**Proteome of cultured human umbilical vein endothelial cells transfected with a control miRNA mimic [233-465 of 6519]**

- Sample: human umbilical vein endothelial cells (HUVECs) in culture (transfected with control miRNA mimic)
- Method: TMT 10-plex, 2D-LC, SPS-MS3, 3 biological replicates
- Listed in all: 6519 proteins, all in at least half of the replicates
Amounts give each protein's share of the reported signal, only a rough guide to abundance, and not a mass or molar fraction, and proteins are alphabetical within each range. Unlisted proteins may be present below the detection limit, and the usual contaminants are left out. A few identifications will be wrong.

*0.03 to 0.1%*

| gene | name |
| --- | --- |
| AARS1 | Alanine--tRNA ligase, cytoplasmic |
| ABCE1 | ATP-binding cassette sub-family E member 1 |
| ACADVL | Very long-chain specific acyl-CoA dehydrogenase, mitochondrial |
| ACO1 | Cytoplasmic aconitate hydratase |
| ACO2 | Aconitate hydratase, mitochondrial |
| ACTR2 | Actin-related protein 2 |
| ACTR3 | Actin-related protein 3 |
| ADH5 | Alcohol dehydrogenase class-3 |
| AKR1B1 | Aldo-keto reductase family 1 member B1 |
| ALDH1A1 | Aldehyde dehydrogenase 1A1 |
| ALDH2 | Aldehyde dehydrogenase, mitochondrial |
| ANXA3 | Annexin A3 |
| AP2B1 | AP-2 complex subunit beta |
| APEX1 | DNA repair nuclease/redox regulator APEX1 |
| ARCN1 | Coatomer subunit delta |
| ARF4 | ADP-ribosylation factor 4 |
| ARHGDIA | Rho GDP-dissociation inhibitor 1 |
| ARPC1B | Actin-related protein 2/3 complex subunit 1B |
| ARPC5 | Actin-related protein 2/3 complex subunit 5 |
| ATL3 | Atlastin-3 |
| ATP1A1 | Sodium/potassium-transporting ATPase subunit alpha-1 |
| ATP5PF | ATP synthase peripheral stalk subunit F6, mitochondrial |
| BASP1 | Brain acid soluble protein 1 |
| BZW1 | eIF5-mimic protein 2 |
| CACYBP | Calcyclin-binding protein |
| CAD | Multifunctional protein CAD |
| CAPN1 | Calpain-1 catalytic subunit |
| CAPN2 | Calpain-2 catalytic subunit |
| CAPZB | F-actin-capping protein subunit beta |
| CARS1 | Cysteine--tRNA ligase, cytoplasmic |
| CAV1 | Caveolin-1 |
| CCT6A | T-complex protein 1 subunit zeta |
| CDC37 | Hsp90 co-chaperone Cdc37 |
| CDC42 | Cell division control protein 42 homolog |
| CNDP2 | Cytosolic non-specific dipeptidase |
| COLGALT1 | Procollagen galactosyltransferase 1 |
| COPG1 | Coatomer subunit gamma-1 |
| CORO1C | Coronin-1C |
| CSDE1 | Cold shock domain-containing protein E1 |
| CSE1L | Exportin-2 |
| CSRP1 | Cysteine and glycine-rich protein 1 |
| CTNNB1 | Catenin beta-1 |
| CTNND1 | Catenin delta-1 |
| CTSD | Cathepsin D |
| CTTN | Src substrate cortactin |
| CYB5R3 | NADH-cytochrome b5 reductase 3 |
| CYCS | Cytochrome c |
| DCTN1 | Dynactin subunit 1 |
| DCTN2 | Dynactin subunit 2 |
| DDAH1 | N(G),N(G)-dimethylarginine dimethylaminohydrolase 1 |
| DDB1 | DNA damage-binding protein 1 |
| DDOST | Dolichyl-diphosphooligosaccharide--protein glycosyltransferase 48 kDa subunit |
| DDX1 | ATP-dependent RNA helicase DDX1 |
| DDX21 | Nucleolar RNA helicase 2 |
| DDX5 | Probable ATP-dependent RNA helicase DDX5 |
| DHX15 | ATP-dependent RNA helicase DHX15 |
| DNAJB4 | DnaJ homolog subfamily B member 4 |
| DNM1L | Dynamin-1-like protein |
| DPYSL2 | Dihydropyrimidinase-related protein 2 |
| DSTN | Destrin |
| ECE1 | Endothelin-converting enzyme 1 |
| ECHS1 | Enoyl-CoA hydratase, mitochondrial |
| EEF1D | Elongation factor 1-delta |
| EFTUD2 | 116 kDa U5 small nuclear ribonucleoprotein component |
| EHD4 | EH domain-containing protein 4 |
| EIF2S1 | Eukaryotic translation initiation factor 2 subunit 1 |
| EIF2S2 | Eukaryotic translation initiation factor 2 subunit 2 |
| EIF3L | Eukaryotic translation initiation factor 3 subunit L |
| EIF4G2 | Eukaryotic translation initiation factor 4 gamma 2 |
| EIF5A | Eukaryotic translation initiation factor 5A-1 |
| EIF5B | Eukaryotic translation initiation factor 5B |
| EPB41L3 | Band 4.1-like protein 3 |
| ERO1A | ERO1-like protein alpha |
| ESYT1 | Extended synaptotagmin-1 |
| ETF1 | Eukaryotic peptide chain release factor subunit 1 |
| EZR | Ezrin |
| FARSB | Phenylalanine--tRNA ligase beta subunit |
| FH | Fumarate hydratase, mitochondrial |
| FKBP3 | Peptidyl-prolyl cis-trans isomerase FKBP3 |
| FKBP4 | Peptidyl-prolyl cis-trans isomerase FKBP4 |
| G3BP1 | Ras GTPase-activating protein-binding protein 1 |
| GARS1 | Glycine--tRNA ligase |
| GART | Trifunctional purine biosynthetic protein adenosine-3 |
| GBE1 | 1,4-alpha-glucan-branching enzyme |
| GCN1 | Stalled ribosome sensor GCN1 |
| GLO1 | Lactoylglutathione lyase |
| GLOD4 | Glyoxalase domain-containing protein 4 |
| GLRX3 | Glutaredoxin-3 |
| GSN | Gelsolin |
| HADHB | Trifunctional enzyme subunit beta, mitochondrial |
| HARS1 | Histidine--tRNA ligase, cytoplasmic |
| HDGF | Hepatoma-derived growth factor |
| HEXB | Beta-hexosaminidase subunit beta |
| HHIP | Hedgehog-interacting protein |
| HK1 | Hexokinase-1 |
| HMGA1 | High mobility group protein HMG-I/HMG-Y |
| HNRNPAB | Heterogeneous nuclear ribonucleoprotein A/B |
| HNRNPF | Heterogeneous nuclear ribonucleoprotein F |
| HNRNPL | Heterogeneous nuclear ribonucleoprotein L |
| HNRNPR | Heterogeneous nuclear ribonucleoprotein R |
| HSPA1A | Heat shock 70 kDa protein 1A |
| HTRA1 | Serine protease HTRA1 |
| IARS1 | Isoleucine--tRNA ligase, cytoplasmic |
| IDH1 | Isocitrate dehydrogenase [NADP] cytoplasmic |
| IDH2 | Isocitrate dehydrogenase [NADP], mitochondrial |
| ILK | Scaffold protein ILK |
| IMMT | MICOS complex subunit MIC60 |
| IMPDH2 | Inosine-5'-monophosphate dehydrogenase 2 |
| IPO5 | Importin-5 |
| IPO7 | Importin-7 |
| ITGA5 | Integrin alpha-5 |
| ITGAV | Integrin alpha-V |
| KARS1 | Lysine--tRNA ligase |
| KHSRP | Far upstream element-binding protein 2 |
| KRT7 | Keratin, type II cytoskeletal 7 |
| LAMB1 | Laminin subunit beta-1 |
| LAP3 | Cytosol aminopeptidase |
| LARS1 | Leucine--tRNA ligase, cytoplasmic |
| LMNB1 | Lamin-B1 |
| LTA4H | Leukotriene A-4 hydrolase |
| MAPRE1 | Microtubule-associated protein RP/EB family member 1 |
| MATR3 | Matrin-3 |
| MDH1 | Malate dehydrogenase, cytoplasmic |
| MMP1 | Interstitial collagenase |
| MMRN1 | Multimerin-1 |
| MTHFD1L | Monofunctional C1-tetrahydrofolate synthase, mitochondrial |
| MYO1C | Unconventional myosin-Ic |
| NAMPT | Nicotinamide phosphoribosyltransferase |
| NAP1L1 | Nucleosome assembly protein 1-like 1 |
| NASP | Nuclear autoantigenic sperm protein |
| NIBAN2 | Protein Niban 2 |
| NME1 | Nucleoside diphosphate kinase A |
| NONO | Non-POU domain-containing octamer-binding protein |
| NPEPPS | Puromycin-sensitive aminopeptidase |
| NUMA1 | Nuclear mitotic apparatus protein 1 |
| NUTF2 | Nuclear transport factor 2 |
| OLA1 | Obg-like ATPase 1 |
| PAICS | Bifunctional phosphoribosylaminoimidazole carboxylase/phosphoribosylaminoimidazole succinocarboxamide synthetase |
| PALM2AKAP2 | PALM2-AKAP2 fusion protein |
| PARK7 | Parkinson disease protein 7 |
| PARP1 | Poly [ADP-ribose] polymerase 1 |
| PCNA | Proliferating cell nuclear antigen |
| PDLIM5 | PDZ and LIM domain protein 5 |
| PEA15 | Astrocytic phosphoprotein PEA-15 |
| PEBP1 | Phosphatidylethanolamine-binding protein 1 |
| PECAM1 | Platelet endothelial cell adhesion molecule |
| PGAM1 | Phosphoglycerate mutase 1 |
| PHB1 | Prohibitin 1 |
| PITRM1 | Presequence protease, mitochondrial |
| PLIN3 | Perilipin-3 |
| PPA1 | Inorganic pyrophosphatase |
| PPP2R1A | Serine/threonine-protein phosphatase 2A 65 kDa regulatory subunit A alpha isoform |
| PRDX3 | Thioredoxin-dependent peroxide reductase, mitochondrial |
| PRDX5 | Peroxiredoxin-5, mitochondrial |
| PRMT1 | Protein arginine N-methyltransferase 1 |
| PRPF8 | Pre-mRNA-processing-splicing factor 8 |
| PRXL2A | Peroxiredoxin-like 2A |
| PSMA3 | Proteasome subunit alpha type-3 |
| PSMA4 | Proteasome subunit alpha type-4 |
| PSMA6 | Proteasome subunit alpha type-6 |
| PSMB2 | Proteasome subunit beta type-2 |
| PSMC1 | 26S proteasome regulatory subunit 4 |
| PSMC4 | 26S proteasome regulatory subunit 6B |
| PSMC5 | 26S proteasome regulatory subunit 8 |
| PSMD1 | 26S proteasome non-ATPase regulatory subunit 1 |
| PSMD13 | 26S proteasome non-ATPase regulatory subunit 13 |
| PSMD3 | 26S proteasome non-ATPase regulatory subunit 3 |
| PSME2 | Proteasome activator complex subunit 2 |
| PSME3 | Proteasome activator complex subunit 3 |
| PTGR1 | Prostaglandin reductase 1 |
| QARS1 | Glutamine--tRNA ligase |
| RAB7A | Ras-related protein Rab-7a |
| RANGAP1 | Ran GTPase-activating protein 1 |
| RNPEP | Aminopeptidase B |
| RPL17 | Large ribosomal subunit protein uL22 |
| RPL21 | Large ribosomal subunit protein eL21 |
| RPL23 | Large ribosomal subunit protein uL14 |
| RPL24 | Large ribosomal subunit protein eL24 |
| RPL27 | Large ribosomal subunit protein eL27 |
| RPL27A | Large ribosomal subunit protein uL15 |
| RPL28 | Large ribosomal subunit protein eL28 |
| RPL31 | Large ribosomal subunit protein eL31 |
| RPL38 | Large ribosomal subunit protein eL38 |
| RPLP0 | Large ribosomal subunit protein uL10 |
| RPLP1 | Large ribosomal subunit protein P1 |
| RPN2 | Dolichyl-diphosphooligosaccharide--protein glycosyltransferase subunit 2 |
| RPS12 | Small ribosomal subunit protein eS12 |
| RPS15 | Small ribosomal subunit protein uS19 |
| RPS15A | Small ribosomal subunit protein uS8 |
| RPS16 | Small ribosomal subunit protein uS9 |
| RPS20 | Small ribosomal subunit protein uS10 |
| RPS24 | Small ribosomal subunit protein eS24 |
| RPS25 | Small ribosomal subunit protein eS25 |
| RPS7 | Small ribosomal subunit protein eS7 |
| RPS8 | Small ribosomal subunit protein eS8 |
| RPSA | Small ribosomal subunit protein uS2 |
| RSL1D1 | Ribosomal L1 domain-containing protein 1 |
| RTCB | RNA-splicing ligase RtcB homolog |
| RTN4 | Reticulon-4 |
| RUVBL1 | RuvB-like 1 |
| RUVBL2 | RuvB-like 2 |
| S100A11 | Protein S100-A11 |
| SCP2 | Sterol carrier protein 2 |
| SEPTIN2 | Septin-2 |
| SERPINB9 | Serpin B9 |
| SF3B1 | Splicing factor 3B subunit 1 |
| SF3B2 | Splicing factor 3B subunit 2 |
| SF3B3 | Splicing factor 3B subunit 3 |
| SLC25A5 | ADP/ATP translocase 2 |
| SOD1 | Superoxide dismutase [Cu-Zn] |
| STMN1 | Stathmin |
| STRAP | Serine-threonine kinase receptor-associated protein |
| SWAP70 | Switch-associated protein 70 |
| TARS1 | Threonine--tRNA ligase 1, cytoplasmic |
| TFRC | Transferrin receptor protein 1 |
| TJP2 | Tight junction protein 2 |
| TOP1 | DNA topoisomerase 1 |
| TPM3 | Tropomyosin alpha-3 chain |
| TPT1 | Translationally-controlled tumor protein |
| TRIM28 | Transcription intermediary factor 1-beta |
| TUBB6 | Tubulin beta-6 chain |
| UBE2L3 | Ubiquitin-conjugating enzyme E2 L3 |
| UGDH | UDP-glucose 6-dehydrogenase |
| UGGT1 | UDP-glucose:glycoprotein glucosyltransferase 1 |
| UGP2 | UTP--glucose-1-phosphate uridylyltransferase |
| UQCRC2 | Cytochrome b-c1 complex subunit 2, mitochondrial |
| USO1 | General vesicular transport factor p115 |
| USP14 | Ubiquitin carboxyl-terminal hydrolase 14 |
| UTRN | Utrophin |
| VAPA | Vesicle-associated membrane protein-associated protein A |
| VARS1 | Valine--tRNA ligase |
| XPO1 | Exportin-1 |
| YWHAQ | 14-3-3 protein theta |